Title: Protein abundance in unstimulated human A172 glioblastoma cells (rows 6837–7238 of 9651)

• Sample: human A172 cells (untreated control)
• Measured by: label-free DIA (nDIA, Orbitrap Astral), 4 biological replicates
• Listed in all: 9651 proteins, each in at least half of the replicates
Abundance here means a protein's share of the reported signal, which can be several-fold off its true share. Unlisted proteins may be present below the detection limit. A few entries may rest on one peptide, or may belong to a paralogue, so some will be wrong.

MTRF1L release factor glutamine methyltransferase (HEMK1): 8.3 ppm; Retinitis pigmentosa 9 protein (RP9): 8.3 ppm; Protein phosphatase 1H (PPM1H): 8.3 ppm; Choline/ethanolamine kinase (CHKB): 8.3 ppm; Zinc finger and BTB domain-containing protein 43 (ZBTB43): 8.3 ppm; Zinc finger and BTB domain-containing protein 21 (ZBTB21): 8.3 ppm; Tripartite motif-containing protein 59 (TRIM59): 8.3 ppm; Cell division cycle-associated 7-like protein (CDCA7L): 8.3 ppm; Parvalbumin alpha (PVALB): 8.3 ppm; Roundabout homolog 1 (ROBO1): 8.3 ppm; Tetraspanin-4 (TSPAN4): 8.2 ppm; Nicotinamide riboside kinase 1 (NMRK1): 8.2 ppm; Caspase recruitment domain-containing protein 19 (CARD19): 8.2 ppm; Nidogen-1 (NID1): 8.2 ppm; Proton-activated chloride channel (PACC1): 8.2 ppm; Mitochondrial fission regulator 2 (MTFR2): 8.2 ppm; Centlein (CNTLN): 8.2 ppm; Zinc finger protein 143 (ZNF143): 8.2 ppm; [Pyruvate dehydrogenase (acetyl-transferring)] kinase isozyme 1, mitochondrial (PDK1): 8.2 ppm; Centrosomal protein POC5 (POC5): 8.2 ppm; Transmembrane protein 160 (TMEM160): 8.2 ppm; Homeobox protein TGIF1 (TGIF1): 8.2 ppm; DDB1- and CUL4-associated factor 11 (DCAF11): 8.2 ppm; Chloride intracellular channel protein 5 (CLIC5): 8.2 ppm; GATOR1 complex protein NPRL3 (NPRL3): 8.2 ppm; Phosphatidylserine decarboxylase proenzyme, mitochondrial (PISD): 8.2 ppm; Rhomboid domain-containing protein 3 (RHBDD3): 8.2 ppm; Transcription factor IIIB 90 kDa subunit (BRF1): 8.2 ppm; MICOS complex subunit MIC10 (MICOS10): 8.2 ppm.
Kelch-like protein 22 (KLHL22): 8.2 ppm; Tyrosine-protein phosphatase non-receptor type 3 (PTPN3): 8.2 ppm; Centromere protein N (CENPN): 8.1 ppm; Aldo-keto reductase family 1 member C2 (AKR1C2): 8.1 ppm; Cingulin-like protein 1 (CGNL1): 8.1 ppm; Glutamine and serine-rich protein 1 (QSER1): 8.1 ppm; UDP-GlcNAc:betaGal beta-1,3-N-acetylglucosaminyltransferase 9 (B3GNT9): 8.1 ppm; Overexpressed in colon carcinoma 1 protein (OCC1): 8.1 ppm; Netrin receptor UNC5C (UNC5C): 8.1 ppm; Putative Polycomb group protein ASXL2 (ASXL2): 8.1 ppm; Actin-related protein 6 (ACTR6): 8.1 ppm; GRB2-associated-binding protein 2 (GAB2): 8.1 ppm; RNA-binding protein 44 (RBM44): 8.1 ppm; Metalloendopeptidase OMA1, mitochondrial (OMA1): 8 ppm; Interferon-induced protein with tetratricopeptide repeats 2 (IFIT2): 8 ppm; Ubiquitin carboxyl-terminal hydrolase 33 (USP33): 8 ppm; F-box DNA helicase 1 (FBH1): 8 ppm; Mitochondrial 10-formyltetrahydrofolate dehydrogenase (ALDH1L2): 8 ppm; Leucine-rich repeat transmembrane protein FLRT3 (FLRT3): 8 ppm; Pre-B-cell leukemia transcription factor 1 (PBX1): 8 ppm; NHL repeat-containing protein 3 (NHLRC3): 8 ppm; Insulin receptor substrate 1 (IRS1): 8 ppm; Transcription termination factor 1 (TTF1): 8 ppm; Transmembrane protein 185B (TMEM185B): 8 ppm; Serine/threonine-protein kinase LATS2 (LATS2): 8 ppm; TBC1 domain family member 22B (TBC1D22B): 8 ppm; Ataxin-1 (ATXN1): 8 ppm; Ribokinase (RBKS): 8 ppm; Semaphorin-6B (SEMA6B): 8 ppm.
Protein FAM53C (FAM53C): 8 ppm; Myopalladin (MYPN): 7.9 ppm; TATA box-binding protein-associated factor RNA polymerase I subunit C (TAF1C): 7.9 ppm; Polypeptide N-acetylgalactosaminyltransferase 6 (GALNT6): 7.9 ppm; Chromodomain-helicase-DNA-binding protein 9 (CHD9): 7.9 ppm; Ubiquitin-associated and SH3 domain-containing protein B (UBASH3B): 7.9 ppm; Solute carrier family 2, facilitated glucose transporter member 6 (SLC2A6): 7.9 ppm; Ral GTPase-activating protein subunit alpha-2 (RALGAPA2): 7.9 ppm; Plexin-A2 (PLXNA2): 7.9 ppm; Nuclease EXOG, mitochondrial (EXOG): 7.9 ppm; E3 ubiquitin-protein ligase TRIM36 (TRIM36): 7.9 ppm; Sestrin-2 (SESN2): 7.9 ppm; Tyrosine-protein kinase Fes/Fps (FES): 7.9 ppm; Ephrin-B1 (EFNB1): 7.9 ppm; D-aminoacyl-tRNA deacylase 2 (DTD2): 7.9 ppm; Epithelial discoidin domain-containing receptor 1 (DDR1): 7.9 ppm; N-lysine methyltransferase SMYD2 (SMYD2): 7.9 ppm; Rab11 family-interacting protein 2 (RAB11FIP2): 7.9 ppm; Atypical kinase COQ8A, mitochondrial (COQ8A): 7.9 ppm; Alpha-protein kinase 2 (ALPK2): 7.9 ppm; DNA repair protein RAD51 homolog 1 (RAD51): 7.9 ppm; TLC domain-containing protein 4 (TLCD4): 7.9 ppm; Myogenesis-regulating glycosidase (MYORG): 7.9 ppm; Kinase suppressor of Ras 1 (KSR1): 7.9 ppm; Probable proline--tRNA ligase, mitochondrial (PARS2): 7.9 ppm; Protein FAM3A (FAM3A): 7.9 ppm; ER membrane protein complex subunit 10 (EMC10): 7.9 ppm; Fos-related antigen 2 (FOSL2): 7.9 ppm; Protein PIMREG (PIMREG): 7.9 ppm.
Receptor-type tyrosine-protein phosphatase epsilon (PTPRE): 7.9 ppm; Casein kinase I isoform gamma-2 (CSNK1G2): 7.9 ppm; Protein EFR3 homolog B (EFR3B): 7.9 ppm; Transmembrane protein 184C (TMEM184C): 7.8 ppm; Cysteine-rich protein 2-binding protein (KAT14): 7.8 ppm; Striated muscle preferentially expressed protein kinase (SPEG): 7.8 ppm; Eukaryotic translation initiation factor 2-alpha kinase 3 (EIF2AK3): 7.8 ppm; Palmitoyltransferase ZDHHC6 (ZDHHC6): 7.8 ppm; Centromere-associated protein E (CENPE): 7.8 ppm; Exonuclease 3'-5' domain-containing protein 2 (EXD2): 7.8 ppm; Ral guanine nucleotide dissociation stimulator-like 3 (RGL3): 7.8 ppm; Seipin (BSCL2): 7.8 ppm; Semaphorin-4B (SEMA4B): 7.8 ppm; Peroxisome biogenesis factor 10 (PEX10): 7.8 ppm; Probable fibrosin-1 (FBRS): 7.8 ppm; Zinc finger protein 280C (ZNF280C): 7.8 ppm; NAD-dependent protein deacylase sirtuin-5, mitochondrial (SIRT5): 7.8 ppm; F-BAR and double SH3 domains protein 2 (FCHSD2): 7.8 ppm; Protein LIAT1 (LIAT1): 7.8 ppm; Beta-catenin-interacting protein 1 (CTNNBIP1): 7.8 ppm; Adrenocortical dysplasia protein homolog (ACD): 7.8 ppm; Sphingolipid delta(4)-desaturase DES1 (DEGS1): 7.8 ppm; Netrin receptor UNC5B (UNC5B): 7.8 ppm; NAD kinase (NADK): 7.8 ppm; Lethal(3)malignant brain tumor-like protein 3 (L3MBTL3): 7.8 ppm; Angiotensin-converting enzyme (ACE): 7.8 ppm; CCAAT/enhancer-binding protein beta (CEBPB): 7.8 ppm; Protein FAM124A (FAM124A): 7.8 ppm; 12S rRNA N(4)-cytidine methyltransferase METTL15 (METTL15): 7.8 ppm.
Kelch-like protein 42 (KLHL42): 7.8 ppm; Rho-related GTP-binding protein RhoE (RND3): 7.8 ppm; Chondroitin sulfate N-acetylgalactosaminyltransferase 2 (CSGALNACT2): 7.8 ppm; Tubulin polyglutamylase complex subunit 1 (TPGS1): 7.8 ppm; Ethanolamine kinase 1 (ETNK1): 7.8 ppm; Arylsulfatase A (ARSA): 7.7 ppm; SS18-like protein 2 (SS18L2): 7.7 ppm; Polycomb group RING finger protein 2 (PCGF2): 7.7 ppm; Caspase-1 (CASP1): 7.7 ppm; Sodium/myo-inositol cotransporter (SLC5A3): 7.7 ppm; WD repeat-containing protein 19 (WDR19): 7.7 ppm; Protein Wnt-5a (WNT5A): 7.7 ppm; Serine/threonine-protein kinase Nek3 (NEK3): 7.7 ppm; Carbohydrate sulfotransferase 3 (CHST3): 7.7 ppm; Polypeptide N-acetylgalactosaminyltransferase 10 (GALNT10): 7.7 ppm; GrpE protein homolog 2, mitochondrial (GRPEL2): 7.7 ppm; Protein WWC3 (WWC3): 7.7 ppm; Zinc finger FYVE domain-containing protein 21 (ZFYVE21): 7.7 ppm; Sphingosine kinase 2 (SPHK2): 7.7 ppm; Transcription factor E2-alpha (TCF3): 7.7 ppm; Serine/threonine-protein kinase SIK2 (SIK2): 7.7 ppm; Nuclear receptor-binding protein 2 (NRBP2): 7.7 ppm; Metaxin-3 (MTX3): 7.7 ppm; Nuclear envelope phosphatase-regulatory subunit 1 (CNEP1R1): 7.7 ppm; cAMP and cAMP-inhibited cGMP 3',5'-cyclic phosphodiesterase 10A (PDE10A): 7.7 ppm; NTF2-related export protein 2 (NXT2): 7.6 ppm; DNA helicase MCM9 (MCM9): 7.6 ppm; Ankyrin repeat domain-containing protein 54 (ANKRD54): 7.6 ppm; Fibrillin-2 (FBN2): 7.6 ppm.
Chondroitin sulfate synthase 1 (CHSY1): 7.6 ppm; Frizzled-6 (FZD6): 7.6 ppm; Ras association domain-containing protein 4 (RASSF4): 7.6 ppm; Histone deacetylase complex subunit SAP30L (SAP30L): 7.6 ppm; OTU domain-containing protein 5 (OTUD5): 7.6 ppm; Phosphoinositide 3-kinase adapter protein 1 (PIK3AP1): 7.6 ppm; Methylmalonic aciduria type A protein, mitochondrial (MMAA): 7.6 ppm; Sodium/hydrogen exchanger 6 (SLC9A6): 7.6 ppm; LYR motif-containing protein 2 (LYRM2): 7.6 ppm; Zinc finger protein GLI2 (GLI2): 7.6 ppm; Protein shisa-4 (SHISA4): 7.6 ppm; Fibronectin type III domain-containing protein 1 (FNDC1): 7.6 ppm; Pituitary homeobox 2 (PITX2): 7.6 ppm; Epoxide hydrolase 4 (EPHX4): 7.6 ppm; Peroxisome assembly protein 12 (PEX12): 7.6 ppm; Proline-rich protein 12 (PRR12): 7.6 ppm; Protocadherin gamma-A11 (PCDHGA11): 7.6 ppm; Mitochondrial dynamics protein MIEF1 (MIEF1): 7.6 ppm; PILR alpha-associated neural protein (PIANP): 7.6 ppm; BCL-6 corepressor-like protein 1 (BCORL1): 7.6 ppm; Neuralized-like protein 4 (NEURL4): 7.6 ppm; Integrin alpha-1 (ITGA1): 7.6 ppm; Calcium/calmodulin-dependent protein kinase type IV (CAMK4): 7.6 ppm; E3 ubiquitin-protein ligase TRIM41 (TRIM41): 7.6 ppm; PAN2-PAN3 deadenylation complex subunit PAN3 (PAN3): 7.6 ppm; Solute carrier organic anion transporter family member 3A1 (SLCO3A1): 7.6 ppm; Programmed cell death 1 ligand 2 (PDCD1LG2): 7.6 ppm; CDP-diacylglycerol--glycerol-3-phosphate 3-phosphatidyltransferase, mitochondrial (PGS1): 7.6 ppm; Poly(A) polymerase gamma (PAPOLG): 7.6 ppm.
Structure-specific endonuclease subunit SLX4 (SLX4): 7.6 ppm; Interferon-stimulated gene 20 kDa protein (ISG20): 7.5 ppm; Tectonic-2 (TCTN2): 7.5 ppm; Putative pre-mRNA-splicing factor ATP-dependent RNA helicase DHX32 (DHX32): 7.5 ppm; Receptor-type tyrosine-protein phosphatase mu (PTPRM): 7.5 ppm; ATPase PAAT (PAAT): 7.5 ppm; Methanethiol oxidase (SELENBP1): 7.5 ppm; Glycine cleavage system H protein, mitochondrial (GCSH): 7.5 ppm; 2-oxoisovalerate dehydrogenase subunit beta, mitochondrial (BCKDHB): 7.5 ppm; Zinc finger matrin-type protein 2 (ZMAT2): 7.5 ppm; PRAME family member 17 (PRAMEF17): 7.5 ppm; Single-stranded DNA-binding protein 4 (SSBP4): 7.5 ppm; GDNF-inducible zinc finger protein 1 (GZF1): 7.5 ppm; RNA/RNP complex-1-interacting phosphatase (DUSP11): 7.5 ppm; Dol-P-Man:Man(7)GlcNAc(2)-PP-Dol alpha-1,6-mannosyltransferase (ALG12): 7.5 ppm; Zinc finger protein 8 (ZNF8): 7.5 ppm; PAS domain-containing serine/threonine-protein kinase (PASK): 7.5 ppm; Ral guanine nucleotide dissociation stimulator-like 2 (RGL2): 7.5 ppm; Rotatin (RTTN): 7.5 ppm; Ephrin-B3 (EFNB3): 7.5 ppm; SOSS complex subunit B2 (NABP1): 7.5 ppm; Rab-like protein 2A (RABL2A): 7.5 ppm; Centrosomal protein of 78 kDa (CEP78): 7.5 ppm; Mitochondrial basic amino acids transporter (SLC25A29): 7.5 ppm; Solute carrier family 49 member 4 (SLC49A4): 7.5 ppm; Solute carrier family 25 member 36 (SLC25A36): 7.5 ppm; TM2 domain-containing protein 3 (TM2D3): 7.4 ppm; Zinc finger and SCAN domain-containing protein 26 (ZSCAN26): 7.4 ppm; Splicing factor Cactin (CACTIN): 7.4 ppm.
Uncharacterized protein C1orf159 (C1orf159): 7.4 ppm; GDNF family receptor alpha-1 (GFRA1): 7.4 ppm; C2 domain-containing protein 2 (C2CD2): 7.4 ppm; Cyclin-dependent kinase inhibitor 1C (CDKN1C): 7.4 ppm; G2 and S phase-expressed protein 1 (GTSE1): 7.4 ppm; BRCA1-associated RING domain protein 1 (BARD1): 7.4 ppm; Uridine diphosphate glucose pyrophosphatase NUDT22 (NUDT22): 7.4 ppm; Sialidase-2 (NEU2): 7.4 ppm; Pentraxin-related protein PTX3 (PTX3): 7.4 ppm; Lysine-specific demethylase 5B (KDM5B): 7.4 ppm; Presenilin-associated rhomboid-like protein, mitochondrial (PARL): 7.4 ppm; Membrane-associated guanylate kinase, WW and PDZ domain-containing protein 3 (MAGI3): 7.4 ppm; Helicase ARIP4 (RAD54L2): 7.4 ppm; Teneurin-2 (TENM2): 7.4 ppm; LIM domain kinase 2 (LIMK2): 7.4 ppm; Calretinin (CALB2): 7.4 ppm; Lysosomal cobalamin transporter ABCD4 (ABCD4): 7.4 ppm; Protein angel homolog 2 (ANGEL2): 7.4 ppm; G patch domain-containing protein 1 (GPATCH1): 7.4 ppm; Liprin-alpha-4 (PPFIA4): 7.4 ppm; Leucine-rich repeat-containing protein 7 (LRRC7): 7.4 ppm; O-phosphoseryl-tRNA(Sec) selenium transferase (SEPSECS): 7.4 ppm; Centromere protein L (CENPL): 7.4 ppm; Alpha-mannosidase 2x (MAN2A2): 7.4 ppm; E3 ubiquitin-protein ligase MSL2 (MSL2): 7.4 ppm; MLX-interacting protein (MLXIP): 7.4 ppm; Protein tweety homolog 3 (TTYH3): 7.4 ppm; Microphthalmia-associated transcription factor (MITF): 7.3 ppm; Proline-rich protein 11 (PRR11): 7.3 ppm.
DNA-binding protein SATB2 (SATB2): 7.3 ppm; Methyltransferase-like protein 25B (METTL25B): 7.3 ppm; Protocadherin-16 (DCHS1): 7.3 ppm; Frizzled-2 (FZD2): 7.3 ppm; Deubiquitinase MYSM1 (MYSM1): 7.3 ppm; Metalloproteinase inhibitor 2 (TIMP2): 7.3 ppm; Pecanex-like protein 3 (PCNX3): 7.3 ppm; Interleukin-7 receptor subunit alpha (IL7R): 7.3 ppm; Intraflagellar transport protein 140 homolog (IFT140): 7.3 ppm; CKLF-like MARVEL transmembrane domain-containing protein 4 (CMTM4): 7.3 ppm; Ras-related GTP-binding protein A (RRAGA): 7.3 ppm; Regulator of G-protein signaling 20 (RGS20): 7.3 ppm; Ribonuclease 3 (DROSHA): 7.3 ppm; DIS3-like exonuclease 1 (DIS3L): 7.3 ppm; G-protein coupled receptor 39 (GPR39): 7.3 ppm; Cytosolic carboxypeptidase 1 (AGTPBP1): 7.3 ppm; Zinc finger protein 121 (ZNF121): 7.3 ppm; Leucine-rich repeat-containing protein 14 (LRRC14): 7.3 ppm; Dolichyl pyrophosphate Man9GlcNAc2 alpha-1,3-glucosyltransferase (ALG6): 7.3 ppm; Ras-related protein Rab-31 (RAB31): 7.3 ppm; BTB/POZ domain-containing protein 19 (BTBD19): 7.3 ppm; HEAT repeat-containing protein 5A (HEATR5A): 7.3 ppm; Vacuolar fusion protein MON1 homolog B (MON1B): 7.2 ppm; Lysine-specific demethylase 4A (KDM4A): 7.2 ppm; Inositol hexakisphosphate kinase 1 (IP6K1): 7.2 ppm; Xylosyltransferase 2 (XYLT2): 7.2 ppm; Ras-related protein Rab-28 (RAB28): 7.2 ppm; Chloride intracellular channel protein 2 (CLIC2): 7.2 ppm; POC1 centriolar protein homolog A (POC1A): 7.2 ppm.
F-box/LRR-repeat protein 15 (FBXL15): 7.2 ppm; Brefeldin A-inhibited guanine nucleotide-exchange protein 3 (ARFGEF3): 7.2 ppm; Mast/stem cell growth factor receptor Kit (KIT): 7.2 ppm; Tyrosine-protein kinase JAK2 (JAK2): 7.2 ppm; Centriolar coiled-coil protein of 110 kDa (CCP110): 7.2 ppm; Serine/threonine-protein kinase SIK3 (SIK3): 7.2 ppm; StAR-related lipid transfer protein 3 (STARD3): 7.2 ppm; Palmitoyltransferase ZDHHC17 (ZDHHC17): 7.2 ppm; Arf-GAP with dual PH domain-containing protein 1 (ADAP1): 7.2 ppm; Zinc finger CCHC domain-containing protein 10 (ZCCHC10): 7.2 ppm; Cullin-9 (CUL9): 7.2 ppm; Cytochrome P450 2S1 (CYP2S1): 7.2 ppm; Solute carrier family 26 member 6 (SLC26A6): 7.2 ppm; Ankyrin repeat domain-containing protein 40 (ANKRD40): 7.2 ppm; Periplakin (PPL): 7.2 ppm; TGF-beta receptor type-1 (TGFBR1): 7.2 ppm; Translocating chain-associated membrane protein 2 (TRAM2): 7.2 ppm; Transcription factor SOX-8 (SOX8): 7.2 ppm; Zinc finger protein 813 (ZNF813): 7.2 ppm; RecQ-mediated genome instability protein 1 (RMI1): 7.2 ppm; Torsin-2A (TOR2A): 7.1 ppm; MAGUK p55 subfamily member 2 (MPP2): 7.1 ppm; Beta-sarcoglycan (SGCB): 7.1 ppm; MOB kinase activator 3B (MOB3B): 7.1 ppm; Non-homologous end-joining factor 1 (NHEJ1): 7.1 ppm; Inhibitor of nuclear factor kappa-B kinase subunit epsilon (IKBKE): 7.1 ppm; Regulator of nonsense transcripts 3A (UPF3A): 7.1 ppm; Xylulose kinase (XYLB): 7.1 ppm; Endosome-associated-trafficking regulator 1 (ENTR1): 7.1 ppm.
Leucine-rich repeat-containing protein 37A2 (LRRC37A2/LRRC37A/LRRC37A3): 7.1 ppm; Epididymis-specific alpha-mannosidase (MAN2B2): 7.1 ppm; Glycerophosphocholine phosphodiesterase GPCPD1 (GPCPD1): 7.1 ppm; ATPase family AAA domain-containing protein 5 (ATAD5): 7.1 ppm; Hyccin 2 (HYCC2): 7.1 ppm; 1-acyl-sn-glycerol-3-phosphate acyltransferase delta (AGPAT4): 7.1 ppm; E3 ubiquitin-protein ligase TRIM37 (TRIM37): 7.1 ppm; Acetyl-coenzyme A synthetase 2-like, mitochondrial (ACSS1): 7.1 ppm; DNA repair protein XRCC3 (XRCC3): 7.1 ppm; Sorting nexin-14 (SNX14): 7.1 ppm; ERBB receptor feedback inhibitor 1 (ERRFI1): 7.1 ppm; Lysine-specific demethylase 2B (KDM2B): 7.1 ppm; Forkhead-associated domain-containing protein 1 (FHAD1): 7.1 ppm; Bromodomain adjacent to zinc finger domain protein 2B (BAZ2B): 7.1 ppm; Actin-binding LIM protein 3 (ABLIM3): 7.1 ppm; Gamma-1-syntrophin (SNTG1): 7.1 ppm; C-myc promoter-binding protein (DENND4A): 7.1 ppm; Limb region 1 protein homolog (LMBR1): 7.1 ppm; 1-acyl-sn-glycerol-3-phosphate acyltransferase alpha (AGPAT1): 7 ppm; Uncharacterized protein C19orf47 (C19orf47): 7 ppm; Choline/ethanolamine transporter FLVCR1 (FLVCR1): 7 ppm; Butyrophilin subfamily 3 member A3 (BTN3A3): 7 ppm; Glycosyltransferase 8 domain-containing protein 2 (GLT8D2): 7 ppm; Tetratricopeptide repeat protein 12 (TTC12): 7 ppm; DENN domain-containing protein 5A (DENND5A): 7 ppm; TGF-beta-activated kinase 1 and MAP3K7-binding protein 3 (TAB3): 7 ppm; Ribosomal protein S6 kinase delta-1 (RPS6KC1): 7 ppm; Protein FAM193A (FAM193A): 7 ppm; Kelch domain-containing protein 3 (KLHDC3): 7 ppm.
Leucine-rich repeat and calponin homology domain-containing protein 2 (LRCH2): 7 ppm; ADP-ribose glycohydrolase MACROD1 (MACROD1): 7 ppm; Forkhead box protein J3 (FOXJ3): 7 ppm; Transcription factor ETV6 (ETV6): 7 ppm; Zinc finger and BTB domain-containing protein 4 (ZBTB4): 7 ppm; Zinc finger and BTB domain-containing protein 11 (ZBTB11): 7 ppm; Leucine zipper putative tumor suppressor 2 (LZTS2): 7 ppm; Serine/threonine-protein kinase STK11 (STK11): 7 ppm; Zinc finger protein 277 (ZNF277): 7 ppm; CDK5 and ABL1 enzyme substrate 1 (CABLES1): 7 ppm; Small integral membrane protein 7 (SMIM7): 7 ppm; Collagen alpha-3(VI) chain (COL6A3): 7 ppm; Tetraspanin-9 (TSPAN9): 7 ppm; Regulatory factor X-associated protein (RFXAP): 6.9 ppm; Mitogen-activated protein kinase kinase kinase 11 (MAP3K11): 6.9 ppm; Inositol 1,4,5-trisphosphate-gated calcium channel ITPR1 (ITPR1): 6.9 ppm; Ras-related protein M-Ras (MRAS): 6.9 ppm; Sortilin-related receptor (SORL1): 6.9 ppm; Methylcytosine dioxygenase TET2 (TET2): 6.9 ppm; Acyl-CoA dehydrogenase family member 10 (ACAD10): 6.9 ppm; Mitogen-activated protein kinase 11 (MAPK11): 6.9 ppm; PHD finger protein 1 (PHF1): 6.9 ppm; Sterol regulatory element-binding protein cleavage-activating protein (SCAP): 6.9 ppm; 5-aminolevulinate synthase, non-specific, mitochondrial (ALAS1): 6.9 ppm; Centromere protein I (CENPI): 6.9 ppm; Centrosomal protein of 135 kDa (CEP135): 6.9 ppm; Protein ILRUN (ILRUN): 6.9 ppm; Cytohesin-3 (CYTH3): 6.9 ppm; Transcription regulator protein BACH1 (BACH1): 6.9 ppm.
Transmembrane prolyl 4-hydroxylase (P4HTM): 6.9 ppm; Protein phosphatase 1 regulatory subunit 3D (PPP1R3D): 6.9 ppm; Integral membrane protein GPR137B (GPR137B): 6.9 ppm; Zinc finger protein with KRAB and SCAN domains 8 (ZKSCAN8): 6.9 ppm; N-glycosylase/DNA lyase (OGG1): 6.9 ppm; 4-aminobutyrate aminotransferase, mitochondrial (ABAT): 6.9 ppm; Claudin domain-containing protein 1 (CLDND1): 6.9 ppm; Mitotic deacetylase-associated SANT domain protein (MIDEAS): 6.9 ppm; ORC ubiquitin ligase 1 (OBI1): 6.8 ppm; FAST kinase domain-containing protein 3, mitochondrial (FASTKD3): 6.8 ppm; Ras and Rab interactor 2 (RIN2): 6.8 ppm; Ubiquitin-protein ligase E3B (UBE3B): 6.8 ppm; CXXC-type zinc finger protein 5 (CXXC5): 6.8 ppm; Nuclear factor of activated T-cells, cytoplasmic 1 (NFATC1): 6.8 ppm; ATR-interacting protein (ATRIP): 6.8 ppm; Mediator of RNA polymerase II transcription subunit 11 (MED11): 6.8 ppm; DENN domain-containing protein 5B (DENND5B): 6.8 ppm; Extracellular sulfatase Sulf-2 (SULF2): 6.8 ppm; Diacylglycerol O-acyltransferase 1 (DGAT1): 6.8 ppm; AP-1 complex subunit sigma-3 (AP1S3): 6.8 ppm; RAD51-associated protein 1 (RAD51AP1): 6.8 ppm; Laminin subunit gamma-2 (LAMC2): 6.8 ppm; DCN1-like protein 3 (DCUN1D3): 6.8 ppm; DnaJ homolog subfamily B member 9 (DNAJB9): 6.8 ppm; Phosphatidylinositol-3,5-bisphosphate 3-phosphatase MTMR4 (MTMR4): 6.8 ppm; Upstream stimulatory factor 1 (USF1): 6.8 ppm; RPA-interacting protein (RPAIN): 6.8 ppm; Ras association domain-containing protein 7 (RASSF7): 6.8 ppm; Zinc finger CCHC domain-containing protein 17 (ZCCHC17): 6.8 ppm.
Zinc finger protein 655 (ZNF655): 6.8 ppm; Transmembrane protein 92 (TMEM92): 6.8 ppm; WD repeat, SAM and U-box domain-containing protein 1 (WDSUB1): 6.8 ppm; Homeobox protein Hox-A9 (HOXA9): 6.8 ppm; E3 ubiquitin-protein ligase DZIP3 (DZIP3): 6.8 ppm; Methionyl-tRNA formyltransferase, mitochondrial (MTFMT): 6.8 ppm; Periostin (POSTN): 6.8 ppm; Transmembrane protein 115 (TMEM115): 6.8 ppm; Hereditary hemochromatosis protein (HFE): 6.8 ppm; Neuromodulin (GAP43): 6.8 ppm; Beta-1,4-galactosyltransferase 2 (B4GALT2): 6.8 ppm; Ectonucleoside triphosphate diphosphohydrolase 4 (ENTPD4): 6.8 ppm; Ankyrin repeat and IBR domain-containing protein 1 (ANKIB1): 6.8 ppm; C2 domain-containing protein 3 (C2CD3): 6.8 ppm; Neurogenic locus notch homolog protein 3 (NOTCH3): 6.8 ppm; Histone-lysine N-methyltransferase SETMAR (SETMAR): 6.8 ppm; Max-binding protein MNT (MNT): 6.8 ppm; Glycerophosphodiester phosphodiesterase domain-containing protein 5 (GDPD5): 6.8 ppm; CWF19-like protein 2 (CWF19L2): 6.8 ppm; NF-X1-type zinc finger protein NFXL1 (NFXL1): 6.7 ppm; Myb/SANT-like DNA-binding domain-containing protein 2 (MSANTD2): 6.7 ppm; Alpha-1,6-mannosylglycoprotein 6-beta-N-acetylglucosaminyltransferase A (MGAT5): 6.7 ppm; snRNA-activating protein complex subunit 2 (SNAPC2): 6.7 ppm; DDB1- and CUL4-associated factor 10 (DCAF10): 6.7 ppm; Intermembrane lipid transfer protein VPS13B (VPS13B): 6.7 ppm.